## ITGAV Integrin subunit alpha V, Chlorocebus sabaeus [A0A0D9RJD3]

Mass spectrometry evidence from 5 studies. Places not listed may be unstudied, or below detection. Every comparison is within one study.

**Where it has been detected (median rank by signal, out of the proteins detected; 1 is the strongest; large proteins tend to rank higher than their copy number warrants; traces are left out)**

- Vero E6 cells (Chlorocebus sabaeus with Severe acute respiratory syndrome coronavirus 2)  no. 740 of 4300 (4 studies, 180 to 2000)
- Vero E6 cells  no. 1100 of 5100 (2 studies, 160 to 2100)
- COS-7 cells  no. 1700 of 7900 (1 study)